Proteins co-purifying with Myc-tagged wild-type Stm1 from Saccharomyces cerevisiae, compared with a control anti-Myc pull-down

Stm1 is a yeast ribosome-associated protein that binds 80S ribosomes and helps repress translation and preserve inactive ribosomes, for example during nutrient stress. Yeast cells expressing Myc-tagged wild-type Stm1 were briefly treated with cycloheximide to freeze ribosomes on mRNA. Stm1 and its partners were then captured from lysates with anti-Myc beads. Control pull-downs used the same beads on cells without the tagged bait.

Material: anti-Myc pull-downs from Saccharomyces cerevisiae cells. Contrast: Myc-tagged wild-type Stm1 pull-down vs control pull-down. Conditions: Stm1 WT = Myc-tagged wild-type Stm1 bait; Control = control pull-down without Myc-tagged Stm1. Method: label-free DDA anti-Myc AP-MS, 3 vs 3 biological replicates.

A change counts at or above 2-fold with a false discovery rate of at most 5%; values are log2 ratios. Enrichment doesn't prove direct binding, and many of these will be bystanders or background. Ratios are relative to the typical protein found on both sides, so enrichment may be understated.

Of 373 proteins compared, 125 were enriched.

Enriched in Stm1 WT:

| symbol | log2 ratio | replicates agreeing | q |
| --- | --- | --- | --- |
| STM1 | +8.8 | 3/3 | 2e-05 |
| RPL15A | +8.4 | 3/3 | 2e-05 |
| RPL8B | +7.8 | 3/3 | 2e-05 |
| RPS24B/RPS24A | +7.7 | 3/3 | 0.0003 |
| RPL13B/RPL13A | +6.3 | 3/3 | 2e-05 |
| RPL21A | +6.2 | 3/3 | 2e-05 |
| RPS6B/RPS6A | +6.2 | 3/3 | 0.0001 |
| RPS8B/RPS8A | +6.1 | 3/3 | 2e-05 |
| RPL31A | +6.1 | 3/3 | 0.001 |
| RPL35B/RPL35A | +6.1 | 3/3 | 0.0001 |
| RPS2 | +6.1 | 3/3 | 2e-05 |
| RPS1A | +5.9 | 3/3 | 2e-05 |
| RPL19B/RPL19A | +5.8 | 3/3 | 2e-05 |
| RPS17B/RPS17A | +5.6 | 3/3 | 0.0005 |
| RPL3 | +5.6 | 3/3 | 0.0001 |
| RPL36B | +5.5 | 3/3 | 0.0002 |
| RPL26B | +5.5 | 3/3 | 0.0003 |
| RPS14B | +5.5 | 3/3 | 3e-05 |
| RPL25 | +5.2 | 3/3 | 3e-05 |
| TRM1 | +5.0 | 3/3 | 2e-05 |
| RPL17A | +5.0 | 3/3 | 0.0001 |
| RPL10 | +4.9 | 3/3 | 4e-05 |
| RPL5 | +4.9 | 3/3 | 4e-05 |
| DBP2 | +4.9 | 3/3 | 0.001 |
| RPL2B/RPL2A | +4.8 | 3/3 | 3e-05 |
| RPS11B/RPS11A | +4.8 | 3/3 | 3e-05 |
| RPS15 | +4.7 | 3/3 | 4e-05 |
| MRT4 | +4.4 | 3/3 | 3e-05 |
| RPL24A | +4.4 | 3/3 | 0.0001 |
| RPS18B/RPS18A | +4.0 | 3/3 | 2e-05 |
| RPS16B/RPS16A | +4.0 | 3/3 | 2e-05 |
| RPS4B/RPS4A | +4.0 | 3/3 | 7e-05 |
| CLU1 | +3.9 | 3/3 | 0.0006 |
| RPP2B | +3.9 | 3/3 | 0.0002 |
| RPL14B | +3.9 | 3/3 | 3e-05 |
| RPL33A | +3.8 | 3/3 | 2e-05 |
| RPS9B | +3.6 | 3/3 | 4e-05 |
| XRN1 | +3.6 | 3/3 | 0.0008 |
| RPS29A | +3.6 | 3/3 | 0.0001 |
| RPS31 | +3.5 | 3/3 | 0.0007 |
| RPS21A | +3.5 | 3/3 | 4e-05 |
| RPL27B/RPL27A | +3.4 | 3/3 | 5e-05 |
| RPL20B/RPL20A | +3.3 | 3/3 | 0.0002 |
| RPL16B | +3.3 | 3/3 | 6e-05 |
| RPS7A | +3.2 | 3/3 | 3e-05 |
| RPL38 | +3.2 | 3/3 | 0.0001 |
| RPL4A | +3.1 | 3/3 | 7e-05 |
| RPL22A | +2.9 | 3/3 | 0.0009 |
| RPS7B | +2.9 | 3/3 | 0.0002 |
| RPS28A/RPS28B | +2.8 | 3/3 | 0.0004 |
| RPS29B | +2.8 | 3/3 | 0.003 |
| RPS25A/RPS25B | +2.7 | 3/3 | 0.0005 |
| RPL16A | +2.7 | 3/3 | 0.0002 |
| RPS13 | +2.6 | 3/3 | 0.0003 |
| RPS22B/RPS22A | +2.6 | 3/3 | 0.0002 |
| RPL6B | +2.5 | 3/3 | 0.0002 |
| RPS10A | +2.5 | 3/3 | 0.0006 |
| RPL11B/RPL11A | +2.5 | 3/3 | 0.0003 |
| RPL30 | +2.4 | 3/3 | 0.0002 |
| RPL23B/RPL23A | +2.4 | 3/3 | 0.002 |
| RPS19B/RPS19A | +2.3 | 3/3 | 0.0003 |
| RPP2A | +2.2 | 3/3 | 0.006 |
| ZUO1 | +2.2 | 3/3 | 0.02 |
| RPS3 | +2.2 | 3/3 | 0.0003 |
| RPL7A | +2.2 | 3/3 | 0.0005 |
| RPL6A | +2.1 | 3/3 | 0.0003 |
| RPS5 | +2.1 | 3/3 | 0.0007 |
| MAP1 | +2.0 | 3/3 | 0.04 |
| RPS12 | +2.0 | 3/3 | 0.003 |
| HTB2/HTB1 | +2.0 | 3/3 | 0.006 |
| RPS0A | +1.9 | 3/3 | 0.003 |
| DED1 | +1.9 | 3/3 | 0.008 |
| RPL9A | +1.8 | 3/3 | 0.0008 |
| RPL1B/RPL1A | +1.8 | 3/3 | 0.005 |
| EFT1 | +1.8 | 3/3 | 0.04 |
| RPS27B/RPS27A | +1.7 | 3/3 | 0.006 |
| RPS20 | +1.7 | 3/3 | 0.003 |
| ASC1 | +1.7 | 3/3 | 0.004 |
| VPH1 | +1.7 | 3/3 | 0.01 |
| OLA1 | +1.7 | 3/3 | 0.04 |
| RPL12B/RPL12A | +1.6 | 3/3 | 0.003 |
| NMD3 | +1.6 | 3/3 | 0.003 |
| NEW1 | +1.5 | 3/3 | 0.03 |
| SPF1 | +1.3 | 3/3 | 0.006 |
| RPA135 | +1.2 | 3/3 | 0.02 |
| VTC4 | +1.1 | 3/3 | 0.02 |
| RPP0 | +1.1 | 3/3 | 0.02 |

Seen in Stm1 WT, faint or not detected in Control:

| symbol | replicates detected |
| --- | --- |
| RPL32 | 3/3 |
| RPS26A | 3/3 |
| RPL8A | 3/3 |
| RPL34A/RPL34B | 3/3 |
| RPL21B | 3/3 |
| RPL26A | 3/3 |
| RPS30B/RPS30A | 3/3 |
| FUN12 | 3/3 |
| RPP1B | 3/3 |
| NUG1 | 3/3 |
| RPL42B/RPL42A | 3/3 |
| RPL37A | 3/3 |
| RPL36A | 3/3 |
| RPL24B | 3/3 |
| YRA1 | 3/3 |
| NOP1 | 3/3 |
| NOP7 | 3/3 |
| HTA2/HTA1 | 3/3 |
| NOG1 | 3/3 |
| RRP5 | 3/3 |
| RPL9B | 3/3 |
| BSP1 | 3/3 |
| DIM1 | 3/3 |
| HHF1 | 3/3 |
| TMA64 | 3/3 |
| RIX7 | 3/3 |
| SRO9 | 3/3 |
| NOP12 | 3/3 |
| SDA1 | 3/3 |
| ATP3 | 3/3 |
| HAS1 | 3/3 |
| EGD2 | 3/3 |
| RRP3 | 3/3 |
| TIF34 | 3/3 |
| RLP7 | 3/3 |
| MSS116 | 3/3 |
| NSA1 | 3/3 |
| DBP3 | 3/3 |

Proteins of both the large and small ribosomal subunits make up most of the enriched list, consistent with Stm1 binding whole 80S ribosomes. Several ribosome biogenesis and rRNA-processing factors are also enriched, including MRT4, NUG1, DIM1 and RRP3, as are the RNA helicase DBP2 and the initiation factor eIF5B (FUN12). Some of these may co-purify indirectly through the ribosomes rather than by binding Stm1 itself.